== Glycine-rich protein 2 (OJ1020_C02.12), Oryza sativa [A0A0P0VE43] ==

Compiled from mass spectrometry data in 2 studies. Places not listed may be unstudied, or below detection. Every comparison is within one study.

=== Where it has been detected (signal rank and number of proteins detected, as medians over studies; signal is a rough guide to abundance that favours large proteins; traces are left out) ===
  cultured cells: rank 200 of 1900 (1 study)
  seed: rank 680 of 6000 (1 study)

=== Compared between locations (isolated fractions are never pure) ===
  seed vs leaf [Oryza sativa]: 1.6× lower (n=3)